**Cog2 – Conserved oligomeric Golgi complex subunit 2 in Drosophila melanogaster**

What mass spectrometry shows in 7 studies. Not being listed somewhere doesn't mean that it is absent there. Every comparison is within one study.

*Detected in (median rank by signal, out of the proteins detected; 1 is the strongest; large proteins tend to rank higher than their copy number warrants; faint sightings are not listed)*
  S2R+ cells	no. 1600 of 4200 (1 study)
  prepupa	no. 2900 of 6900 (1 study)
  larva	no. 3000 of 5000 (1 study)

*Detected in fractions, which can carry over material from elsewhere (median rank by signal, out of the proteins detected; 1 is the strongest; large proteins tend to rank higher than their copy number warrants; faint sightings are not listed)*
  S2 cells, lipid droplets	no. 560 of 4100 (1 study)

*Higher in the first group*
  P. entomophila infection (16 h) vs uninfected [dissected guts of adult male Drosophila melanogaster]: 1.6× (n=5)
  0 h RPF vs -4 h RPF [midguts of w1118 Drosophila melanogaster animals]: 1.6× (n=4)

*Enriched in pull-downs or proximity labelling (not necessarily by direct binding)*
  active TurboID-Rab2 Q65L vs inactive TurboID-Rab2 S20N [streptavidin pull-downs of biotinylated proteins from flies with pan-neuronal expression of TurboID-Rab2]: 36× (n=4)
  MIM-Emerald pull-down vs yw control pull-down [anti-GFP pull-downs from salivary glands of third instar Drosophila melanogaster larvae]: 3.7× (n=4)